Plasmodium falciparum PF3D7_1134000 (Heat shock protein 70) [Q8II24]

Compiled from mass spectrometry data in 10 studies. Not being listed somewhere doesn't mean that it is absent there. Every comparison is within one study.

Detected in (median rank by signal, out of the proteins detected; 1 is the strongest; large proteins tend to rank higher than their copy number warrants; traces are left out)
asexual blood stage (Plasmodium falciparum with Homo sapiens)  no. 37 of 5900 (1 study)
cultured cells  no. 51 of 3500 (3 studies, 24 to 75)
gametocytes  no. 64 of 4300 (1 study)
cultured cells (Plasmodium falciparum with Homo sapiens)  no. 59 of 2500 (1 study)
stage V gametocytes  no. 220 of 2300 (1 study)

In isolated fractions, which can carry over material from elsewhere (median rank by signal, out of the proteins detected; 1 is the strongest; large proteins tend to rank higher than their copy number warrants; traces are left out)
gametocytes, 45-60% sucrose fraction  no. 89 of 1700 (1 study)
gametocytes, 25-35% sucrose fraction  no. 97 of 1600 (1 study)
gametocytes, 35-45% sucrose fraction  no. 110 of 1700 (1 study)

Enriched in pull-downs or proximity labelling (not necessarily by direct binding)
probe 1590 pull-down vs DMSO control — probe pull-downs from saponin-freed Plasmodium falciparum 3D7 blood-stage parasites — quantified only in probe 1590 (n=3)
probe 1591 pull-down vs DMSO control — probe pull-downs from saponin-freed Plasmodium falciparum 3D7 blood-stage parasites — quantified only in probe 1591 (n=3)
HA-tagged PfRh5 pull-down vs untagged control, both DSP crosslinked — anti-HA immunoprecipitates from saponin-lysed Plasmodium falciparum 3D7 schizonts grown in human erythrocytes — 2.3× (n=3)
Pfs230-FLAG pull-down vs wild-type (untagged) pull-down — anti-FLAG pull-downs from stage V gametocytes of Plasmodium falciparum NF54/iGP2 — 2.9× (n=3)